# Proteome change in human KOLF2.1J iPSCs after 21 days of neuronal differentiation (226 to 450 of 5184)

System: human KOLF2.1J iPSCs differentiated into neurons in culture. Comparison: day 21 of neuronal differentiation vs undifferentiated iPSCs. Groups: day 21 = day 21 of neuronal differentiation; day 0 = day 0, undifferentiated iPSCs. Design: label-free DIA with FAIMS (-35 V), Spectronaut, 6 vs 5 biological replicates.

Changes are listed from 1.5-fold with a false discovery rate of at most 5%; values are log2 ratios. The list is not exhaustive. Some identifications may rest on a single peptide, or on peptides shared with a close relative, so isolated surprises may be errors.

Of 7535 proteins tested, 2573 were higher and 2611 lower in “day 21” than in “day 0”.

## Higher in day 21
NAPB Beta-soluble NSF attachment protein [Q9H115]: +7.0, 6/6 agree
RTN1 Reticulon-1 [Q16799]: +7.0, 6/6 agree
SCAMP5 Secretory carrier-associated membrane protein 5 [Q8TAC9]: +7.0, 6/6 agree
TMOD2 Tropomodulin-2 [Q9NZR1]: +6.9, 6/6 agree
CNTN2 Contactin-2 [Q02246]: +6.9, 6/6 agree
GAP43 Neuromodulin [P17677]: +6.9, 6/6 agree
RUFY3 Protein RUFY3 [Q7L099]: +6.8, 6/6 agree
THSD7A Thrombospondin type-1 domain-containing protein 7A [Q9UPZ6]: +6.8, 6/6 agree
DNAJC6 Auxilin [O75061]: +6.8, 6/6 agree
NECAB2 N-terminal EF-hand calcium-binding protein 2 [Q7Z6G3]: +6.8, 6/6 agree
PALM Paralemmin-1 [O75781]: +6.8, 6/6 agree
CNTN1 Contactin-1 [Q12860]: +6.7, 6/6 agree
NEFM Neurofilament medium polypeptide [P07197]: +6.6, 6/6 agree
LANCL3 LanC-like protein 3 [Q6ZV70]: +6.6, 6/6 agree
MSRB2 Methionine-R-sulfoxide reductase B2, mitochondrial [Q9Y3D2]: +6.6, 4/4 agree
SPOCK1 Testican-1 [Q08629]: +6.6, 6/6 agree
PITPNM2 Membrane-associated phosphatidylinositol transfer protein 2 [Q9BZ72]: +6.6, 6/6 agree
THUMPD2 U6 snRNA (guanine-N(2))-methyltransferase THUMPD2 [Q9BTF0]: +6.5, 5/5 agree
RAB31 Ras-related protein Rab-31 [Q13636]: +6.4, 6/6 agree
GNAZ Guanine nucleotide-binding protein G(z) subunit alpha [P19086]: +6.4, 6/6 agree
DPYS Dihydropyrimidinase [Q14117]: +6.4, 6/6 agree
BRSK1 Serine/threonine-protein kinase BRSK1 [Q8TDC3]: +6.3, 6/6 agree
B3GAT2 Galactosylgalactosylxylosylprotein 3-beta-glucuronosyltransferase 2 [Q9NPZ5]: +6.3, 6/6 agree
TMEM163 Transmembrane protein 163 [Q8TC26]: +6.3, 6/6 agree
PLCL1 Inactive phospholipase C-like protein 1 [Q15111]: +6.2, 6/6 agree
CADPS Calcium-dependent secretion activator 1 [Q9ULU8]: +6.2, 6/6 agree
NCAM2 Neural cell adhesion molecule 2 [O15394]: +6.2, 6/6 agree
UNC5C Netrin receptor UNC5C [O95185]: +6.2, 6/6 agree
NRXN2 Neurexin-2 [Q9P2S2]: +6.1, 6/6 agree
STX1B Syntaxin-1B [P61266]: +6.1, 6/6 agree
FSD1L FSD1-like protein [Q9BXM9]: +6.1, 6/6 agree
RET Proto-oncogene tyrosine-protein kinase receptor Ret [P07949]: +6.1, 6/6 agree
MTCL3 Microtubule cross-linking factor 3 [Q5TF21]: +6.1, 6/6 agree
CPE Carboxypeptidase E [P16870]: +6.1, 6/6 agree
MAP6 Microtubule-associated protein 6 [Q96JE9]: +6.0, 6/6 agree
NRCAM Neuronal cell adhesion molecule [Q92823]: +6.0, 6/6 agree
NEGR1 Neuronal growth regulator 1 [Q7Z3B1]: +6.0, 6/6 agree
STX1A Syntaxin-1A [Q16623]: +6.0, 6/6 agree
GDAP1L1 Ganglioside-induced differentiation-associated protein 1-like 1 [Q96MZ0]: +6.0, 6/6 agree
DPYSL4 Dihydropyrimidinase-related protein 4 [O14531]: +6.0, 6/6 agree
ASIC1 Acid-sensing ion channel 1 [P78348]: +5.9, 6/6 agree
L1CAM Neural cell adhesion molecule L1 [P32004]: +5.9, 6/6 agree
ATP8A1 Phospholipid-transporting ATPase IA [Q9Y2Q0]: +5.9, 6/6 agree
TUBAL3 Tubulin alpha chain-like 3 [A6NHL2]: +5.9, 6/6 agree
WDR24 GATOR2 complex protein WDR24 [Q96S15]: +5.9, 5/5 agree
SPOCK3 Testican-3 [Q9BQ16]: +5.9, 6/6 agree
SYNJ1 Synaptojanin-1 [O43426]: +5.8, 6/6 agree
XKR7 XK-related protein 7 [Q5GH72]: +5.8, 6/6 agree
ELAPOR2 Endosome/lysosome-associated apoptosis and autophagy regulator family member 2 [A8MWY0]: +5.8, 6/6 agree
PAK3 Serine/threonine-protein kinase PAK 3 [O75914]: +5.8, 6/6 agree
DMAC2L ATP synthase subunit s, mitochondrial [Q99766]: +5.7, 6/6 agree
TANC2 Protein TANC2 [Q9HCD6]: +5.7, 6/6 agree
PCDH9 Protocadherin-9 [Q9HC56]: +5.7, 6/6 agree
PCDHGB6 Protocadherin gamma-B6 [Q9Y5F9]: +5.7, 6/6 agree
TAF7 Transcription initiation factor TFIID subunit 7 [Q15545]: +5.7, 6/6 agree
EBF3 Transcription factor COE3 [Q9H4W6]: +5.6, 6/6 agree

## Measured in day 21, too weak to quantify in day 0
SYBU Syntabulin [Q9NX95]: 6/6 replicates
TMTC4 Protein O-mannosyl-transferase TMTC4 [Q5T4D3]: 6/6 replicates
LMTK3 Serine/threonine-protein kinase LMTK3 [Q96Q04]: 6/6 replicates
SVIP Small VCP/p97-interacting protein [Q8NHG7]: 6/6 replicates
SEZ6L Seizure 6-like protein [Q9BYH1]: 5/6 replicates
RTN4RL1 Reticulon-4 receptor-like 1 [Q86UN2]: 6/6 replicates
UPB1 Beta-ureidopropionase [Q9UBR1]: 6/6 replicates
MATCAP1 Microtubule-associated tyrosine carboxypeptidase 1 [Q68EN5]: 6/6 replicates
PPP1R3E Protein phosphatase 1 regulatory subunit 3E [Q9H7J1]: 6/6 replicates
PLCXD2 PI-PLC X domain-containing protein 2 [Q0VAA5]: 6/6 replicates
GABBR2 Gamma-aminobutyric acid type B receptor subunit 2 [O75899]: 5/6 replicates
ST8SIA2 Alpha-2,8-sialyltransferase 8B [Q92186]: 6/6 replicates
CPNE7 Copine-7 [Q9UBL6]: 6/6 replicates
VPS9D1 VPS9 domain-containing protein 1 [Q9Y2B5]: 6/6 replicates
PTPRN Receptor-type tyrosine-protein phosphatase-like N [Q16849]: 6/6 replicates
RAPGEF4 Rap guanine nucleotide exchange factor 4 [Q8WZA2]: 6/6 replicates
APLP1 Amyloid beta precursor like protein 1 [P51693]: 6/6 replicates
ASIC4 Acid-sensing ion channel 4 [Q96FT7]: 6/6 replicates
DYRK1B Dual specificity tyrosine-phosphorylation-regulated kinase 1B [Q9Y463]: 6/6 replicates
CUEDC1 CUE domain-containing protein 1 [Q9NWM3]: 6/6 replicates
CDH6 Cadherin-6 [P55285]: 6/6 replicates
ADCY1 Adenylate cyclase type 1 [Q08828]: 6/6 replicates
SRRM4 Serine/arginine repetitive matrix protein 4 [A7MD48]: 6/6 replicates
NEFH Neurofilament heavy polypeptide [P12036]: 6/6 replicates
SMPD3 Sphingomyelin phosphodiesterase 3 [Q9NY59]: 5/6 replicates
ARSF Arylsulfatase F [P54793]: 6/6 replicates
HGSNAT Heparan-alpha-glucosaminide N-acetyltransferase [Q68CP4]: 6/6 replicates
MMP24 Matrix metalloproteinase-24 [Q9Y5R2]: 6/6 replicates
ABHD17C Alpha/beta hydrolase domain-containing protein 17C [Q6PCB6]: 6/6 replicates
AMIGO1 Amphoterin-induced protein 1 [Q86WK6]: 6/6 replicates
NKAIN3 Sodium/potassium-transporting ATPase subunit beta-1-interacting protein 3 [Q8N8D7]: 6/6 replicates
MEGF9 Multiple epidermal growth factor-like domains protein 9 [Q9H1U4]: 6/6 replicates
RPH3A Rabphilin-3A [Q9Y2J0]: 6/6 replicates
LRRTM3 Leucine-rich repeat transmembrane neuronal protein 3 [Q86VH5]: 6/6 replicates
MAP1LC3A Microtubule-associated protein 1 light chain 3 alpha [Q9H492]: 5/6 replicates
NTNG2 Netrin-G2 [Q96CW9]: 6/6 replicates
PLEKHD1 Pleckstrin homology domain-containing family D member 1 [A6NEE1]: 6/6 replicates
FAXC Failed axon connections homolog [Q5TGI0]: 6/6 replicates
RNF24 RING finger protein 24 [Q9Y225]: 6/6 replicates
CD47 Leukocyte surface antigen CD47 [Q08722]: 6/6 replicates
PRRT2 Proline-rich transmembrane protein 2 [Q7Z6L0]: 6/6 replicates
ARL10 ADP-ribosylation factor-like protein 10 [Q8N8L6]: 6/6 replicates
MYO16 Unconventional myosin-XVI [Q9Y6X6]: 6/6 replicates
HCN2 Potassium/sodium hyperpolarization-activated cyclic nucleotide-gated channel 2 [Q9UL51]: 6/6 replicates
ICA1L Islet cell autoantigen 1-like protein [Q8NDH6]: 6/6 replicates
FLRT3 Leucine-rich repeat transmembrane protein FLRT3 [Q9NZU0]: 6/6 replicates
PDE4D 3',5'-cyclic-AMP phosphodiesterase 4D [Q08499]: 6/6 replicates
TAFA2 Chemokine-like protein TAFA-2 [Q8N3H0]: 6/6 replicates
SLC8A3 Sodium/calcium exchanger 3 [P57103]: 6/6 replicates
FRMD3 FERM domain-containing protein 3 [A2A2Y4]: 6/6 replicates
IGSF9B Protein turtle homolog B [Q9UPX0]: 6/6 replicates
MACROD2 ADP-ribose glycohydrolase MACROD2 [A1Z1Q3]: 6/6 replicates
KCNB1 Potassium voltage-gated channel subfamily B member 1 [Q14721]: 6/6 replicates
PRSS12 Neurotrypsin [P56730]: 6/6 replicates
KIF26B Kinesin-like protein KIF26B [Q2KJY2]: 5/6 replicates
GLRA2 Glycine receptor subunit alpha-2 [P23416]: 6/6 replicates
CA10 Carbonic anhydrase-related protein 10 [Q9NS85]: 6/6 replicates

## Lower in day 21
KLF16 Krueppel-like factor 16 [Q9BXK1]: -4.2, 2/2 agree
GINS1 DNA replication complex GINS protein PSF1 [Q14691]: -4.2, 5/5 agree
UTP3 Something about silencing protein 10 [Q9NQZ2]: -4.2, 5/5 agree
TSR3 18S rRNA aminocarboxypropyltransferase [Q9UJK0]: -4.2, 2/2 agree
CSRP2 Cysteine and glycine-rich protein 2 [Q16527]: -4.2, 6/6 agree
NCAPG Condensin complex subunit 3 [Q9BPX3]: -4.1, 6/6 agree
WDHD1 WD repeat and HMG-box DNA-binding protein 1 [O75717]: -4.1, 4/4 agree
NID1 Nidogen-1 [P14543]: -4.1, 6/6 agree
ZC3HAV1 Zinc finger CCCH-type antiviral protein 1 [Q7Z2W4]: -4.1, 6/6 agree
INCENP Inner centromere protein [Q9NQS7]: -4.1, 2/2 agree
PTPRZ1 Receptor-type tyrosine-protein phosphatase zeta [P23471]: -4.1, 4/4 agree
MCM6 DNA replication licensing factor MCM6 [Q14566]: -4.1, 6/6 agree
PASK PAS domain-containing serine/threonine-protein kinase [Q96RG2]: -4.1, 3/3 agree
TPX2 Targeting protein for Xklp2 [Q9ULW0]: -4.0, 5/5 agree
ESRP1 Epithelial splicing regulatory protein 1 [Q6NXG1]: -4.0, 3/3 agree
LAMB1 Laminin subunit beta-1 [P07942]: -4.0, 6/6 agree
CAPG Macrophage-capping protein [P40121]: -4.0, 6/6 agree
ATF6 Cyclic AMP-dependent transcription factor ATF-6 alpha [P18850]: -4.0, 3/3 agree
TMT1A Thiol S-methyltransferase TMT1A [Q9H8H3]: -4.0, 5/5 agree
HELLS Lymphoid-specific helicase [Q9NRZ9]: -4.0, 6/6 agree
AURKB Aurora kinase B [Q96GD4]: -4.0, 5/5 agree
MCM3 DNA replication licensing factor MCM3 [P25205]: -3.9, 6/6 agree
NQO1 NAD(P)H dehydrogenase [quinone] 1 [P15559]: -3.9, 6/6 agree
UBE2S Ubiquitin-conjugating enzyme E2 S [Q16763]: -3.9, 6/6 agree
CDK1 Cyclin-dependent kinase 1 [P06493]: -3.9, 6/6 agree
TOP2A DNA topoisomerase 2-alpha [P11388]: -3.9, 6/6 agree
MCM2 DNA replication licensing factor MCM2 [P49736]: -3.9, 6/6 agree
CEP131 Centrosomal protein of 131 kDa [Q9UPN4]: -3.9, 6/6 agree
MCM5 DNA replication licensing factor MCM5 [P33992]: -3.9, 6/6 agree
SFRP1 Secreted frizzled-related protein 1 [Q8N474]: -3.8, 6/6 agree
MCM4 DNA replication licensing factor MCM4 [P33991]: -3.8, 6/6 agree
LIN28A Protein lin-28 homolog A [Q9H9Z2]: -3.8, 6/6 agree
IGFBP2 Insulin-like growth factor-binding protein 2 [P18065]: -3.8, 4/4 agree
RIF1 Telomere-associated protein RIF1 [Q5UIP0]: -3.8, 6/6 agree
TENM2 Teneurin-2 [Q9NT68]: -3.8, 6/6 agree
STX3 Syntaxin-3 [Q13277]: -3.8, 3/3 agree
ANXA3 Annexin A3 [P12429]: -3.8, 6/6 agree
HK2 Hexokinase-2 [P52789]: -3.8, 6/6 agree
VRK2 Serine/threonine-protein kinase VRK2 [Q86Y07]: -3.8, 2/2 agree
NCAPH Condensin complex subunit 2 [Q15003]: -3.8, 6/6 agree
ASF1B Histone chaperone ASF1B [Q9NVP2]: -3.8, 2/2 agree
MAP7D3 MAP7 domain-containing protein 3 [Q8IWC1]: -3.8, 3/3 agree
COMMD7 COMM domain-containing protein 7 [Q86VX2]: -3.8, 5/5 agree
TRIM25 E3 ubiquitin/ISG15 ligase TRIM25 [Q14258]: -3.8, 2/2 agree
FLNA Filamin-A [P21333]: -3.7, 6/6 agree
ZNF589 Zinc finger protein 589 [Q86UQ0]: -3.7, 3/3 agree
RAB34 Ras-related protein Rab-34 [Q9BZG1]: -3.7, 5/5 agree
ZNF483 Zinc finger protein 483 [Q8TF39]: -3.7, 6/6 agree
ZNF593 Zinc finger protein 593 [O00488]: -3.7, 5/5 agree
SLC7A3 Cationic amino acid transporter 3 [Q8WY07]: -3.7, 6/6 agree
CDCA2 Cell division cycle-associated protein 2 [Q69YH5]: -3.7, 4/4 agree
FANCD2 Fanconi anemia group D2 protein [Q9BXW9]: -3.7, 6/6 agree
UNG Uracil-DNA glycosylase [P13051]: -3.7, 5/5 agree
CCNH Cyclin-H [P51946]: -3.7, 3/3 agree
TCF3 [A0A0A0MRB7]: -3.7, 6/6 agree
ENPP1 Ectonucleotide pyrophosphatase/phosphodiesterase family member 1 [P22413]: -3.7, 6/6 agree

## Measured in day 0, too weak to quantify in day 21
UNC93B1 Protein unc-93 homolog B1 [Q9H1C4]: 5/5 replicates
RBM8A RNA-binding protein 8A [Q9Y5S9]: 5/5 replicates
POLD3 DNA polymerase delta subunit 3 [Q15054]: 5/5 replicates
DNAJC1 DnaJ homolog subfamily C member 1 [Q96KC8]: 5/5 replicates
SLC39A14 Metal cation symporter ZIP14 [Q15043]: 5/5 replicates
ISG15 Ubiquitin-like protein ISG15 [P05161]: 5/5 replicates
LRAT Lecithin retinol acyltransferase [O95237]: 5/5 replicates
STOM Stomatin [P27105]: 5/5 replicates
CD74 HLA class II histocompatibility antigen gamma chain [P04233]: 5/5 replicates
PPP2R5A Serine/threonine-protein phosphatase 2A 56 kDa regulatory subunit alpha isoform [Q15172]: 5/5 replicates
TSR2 Pre-rRNA-processing protein TSR2 homolog [Q969E8]: 5/5 replicates
RAB25 Ras-related protein Rab-25 [P57735]: 5/5 replicates
KNSTRN Small kinetochore-associated protein [Q9Y448]: 5/5 replicates
CDCA7 Cell division cycle-associated protein 7 [Q9BWT1]: 5/5 replicates
CDCP1 CUB domain-containing protein 1 [Q9H5V8]: 5/5 replicates
COL6A2 Collagen alpha-2(VI) chain [P12110]: 5/5 replicates
PRDM14 PR domain zinc finger protein 14 [Q9GZV8]: 5/5 replicates
ARHGAP4 Rho GTPase-activating protein 4 [P98171]: 5/5 replicates
TNK1 Non-receptor tyrosine-protein kinase TNK1 [Q13470]: 5/5 replicates
UGT8 2-hydroxyacylsphingosine 1-beta-galactosyltransferase [Q16880]: 5/5 replicates
PKMYT1 Membrane-associated tyrosine- and threonine-specific cdc2-inhibitory kinase [Q99640]: 5/5 replicates
PIM2 Serine/threonine-protein kinase pim-2 [Q9P1W9]: 5/5 replicates
PHLDB2 Pleckstrin homology-like domain family B member 2 [Q86SQ0]: 5/5 replicates
APOBEC3C DNA dC->dU-editing enzyme APOBEC-3C [Q9NRW3]: 5/5 replicates
MMACHC Cyanocobalamin reductase / alkylcobalamin dealkylase [Q9Y4U1]: 5/5 replicates
KANK2 KN motif and ankyrin repeat domain-containing protein 2 [Q63ZY3]: 5/5 replicates
SAAL1 Protein SAAL1 [Q96ER3]: 5/5 replicates
PIMREG Protein PIMREG [Q9BSJ6]: 5/5 replicates
METTL25 Probable methyltransferase-like protein 25 [Q8N6Q8]: 5/5 replicates
SMTN Smoothelin [P53814]: 5/5 replicates
SKA1 SKA complex subunit 1 [Q96BD8]: 5/5 replicates
RNF138 E3 ubiquitin-protein ligase RNF138 [Q8WVD3]: 5/5 replicates
ESPL1 Separin [Q14674]: 5/5 replicates
CLDN7 Claudin-7 [O95471]: 5/5 replicates
FERMT1 Fermitin family homolog 1 [Q9BQL6]: 5/5 replicates
KRTCAP3 Keratinocyte-associated protein 3 [Q53RY4]: 5/5 replicates
PPP1R35 Protein phosphatase 1 regulatory subunit 35 [Q8TAP8]: 5/5 replicates
PAIP2 Polyadenylate-binding protein-interacting protein 2 [Q9BPZ3]: 5/5 replicates
C1GALT1 Glycoprotein-N-acetylgalactosamine 3-beta-galactosyltransferase 1 [Q9NS00]: 5/5 replicates
PIF1 ATP-dependent DNA helicase PIF1 [Q9H611]: 5/5 replicates
ITPR3 Inositol 1,4,5-trisphosphate-gated calcium channel ITPR3 [Q14573]: 5/5 replicates
IGSF1 Immunoglobulin superfamily member 1 [Q8N6C5]: 5/5 replicates
RFWD3 E3 ubiquitin-protein ligase RFWD3 [Q6PCD5]: 5/5 replicates
MARCHF7 E3 ubiquitin-protein ligase MARCHF7 [Q9H992]: 5/5 replicates
DUSP16 Dual specificity protein phosphatase 16 [Q9BY84]: 5/5 replicates
H1-1 Histone H1.1 [Q02539]: 5/5 replicates
SLC7A6OS Probable RNA polymerase II nuclear localization protein SLC7A6OS [Q96CW6]: 5/5 replicates
KRT7 Keratin, type II cytoskeletal 7 [P08729]: 5/5 replicates
OPLAH 5-oxoprolinase [O14841]: 5/5 replicates
RAVER2 Ribonucleoprotein PTB-binding 2 [Q9HCJ3]: 5/5 replicates
GINS4 DNA replication complex GINS protein SLD5 [Q9BRT9]: 5/5 replicates
PLA2G3 Group 3 secretory phospholipase A2 [Q9NZ20]: 5/5 replicates
MIS18A Protein Mis18-alpha [Q9NYP9]: 5/5 replicates
FOXO1 Forkhead box protein O1 [Q12778]: 5/5 replicates
CTDSP2 Carboxy-terminal domain RNA polymerase II polypeptide A small phosphatase 2 [O14595]: 5/5 replicates
AMD1 S-adenosylmethionine decarboxylase proenzyme [P17707]: 5/5 replicates